== Acetylphosphate ==

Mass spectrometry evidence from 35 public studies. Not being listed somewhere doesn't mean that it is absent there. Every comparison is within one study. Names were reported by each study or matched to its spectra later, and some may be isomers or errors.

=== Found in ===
- infected red blood cells (Plasmodium falciparum with Homo sapiens): 3 studies
- skeletal muscle (Bos taurus): 2 studies
- blood plasma (Mus musculus): 2 studies
- blood serum (Mus musculus): 2 studies
- heart (Mus musculus): 2 studies
- right ventricle (Rattus norvegicus): 2 studies
- cultured cells (Saccharomyces cerevisiae): 2 studies
- HTR-8/SVneo cells (Homo sapiens): 1 study
- liver (Homo sapiens): 1 study
- red blood cells (Homo sapiens): 1 study
- fallopian tube epithelial cells (Homo sapiens): 1 study
- ovarian cancer cells (Homo sapiens): 1 study
- MIA PaCa-2 cells (Homo sapiens): 1 study
- A-498 cells (Homo sapiens): 1 study
- UMRC-2 cells (Homo sapiens): 1 study
- UMRC-6 cells (Homo sapiens): 1 study
- lung (Mus musculus): 1 study
- blood (Mus musculus): 1 study
- kidney (Mus musculus): 1 study
- spleen B cells (Mus musculus): 1 study
- colon mucosa (Mus musculus): 1 study
- extensor digitorum longus muscle (Mus musculus): 1 study
- soleus muscle (Mus musculus): 1 study
- fruit (Phoenix dactylifera): 1 study
- cultured cells (Plasmodium falciparum): 1 study
- hippocampus (Rattus norvegicus): 1 study
- gastrocnemius muscle (Rattus norvegicus): 1 study
- heart (Rattus norvegicus): 1 study
- kidney (Rattus norvegicus): 1 study
- liver (Rattus norvegicus): 1 study
- tadpole (Xenopus tropicalis): 1 study
- whole tadpole (Xenopus tropicalis): 1 study

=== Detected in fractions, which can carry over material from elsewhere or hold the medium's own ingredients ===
- cardiac fibroblasts, culture medium (Homo sapiens): 1 study
- culture medium (Mus musculus): 1 study
- cultured cells, culture medium (Salmonella enterica): 1 study

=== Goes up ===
- 2-deoxyglucose injection vs tracer-only injection — whole stage 41-43 Xenopus tropicalis tadpoles — 2.2-fold (n=4)

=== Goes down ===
- human IMPDH2 S160del overexpression vs uninjected — whole stage 41 Xenopus tropicalis tadpoles — 1.5-fold (n=5)